# Histone H4 (LOC115945178) in Bos taurus

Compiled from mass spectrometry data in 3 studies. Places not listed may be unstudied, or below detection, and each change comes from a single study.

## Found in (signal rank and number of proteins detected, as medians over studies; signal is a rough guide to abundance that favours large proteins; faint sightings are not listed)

* submandibular gland; no. 7 of 3100 (1 study)
* sour cream (microbial community with Bos taurus); no. 190 of 400 (1 study)

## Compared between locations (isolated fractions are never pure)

* outer cortex region 1 vs outer cortex region 2 — soluble fraction of lens cortex fiber cells from bovine lenses — 3.1-fold higher (n=4)